## Equus caballus Dihydropyrimidine dehydrogenase (DPYD)

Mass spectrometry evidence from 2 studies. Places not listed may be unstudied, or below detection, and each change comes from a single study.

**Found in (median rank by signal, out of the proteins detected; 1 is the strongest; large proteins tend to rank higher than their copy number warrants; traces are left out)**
articular cartilage: rank 1500 of 3000 (1 study)
superficial digital flexor tendon: rank 2200 of 4600 (1 study)
common digital extensor tendon: rank 2300 of 3800 (1 study)
deep digital flexor tendon: rank 2300 of 3900 (1 study)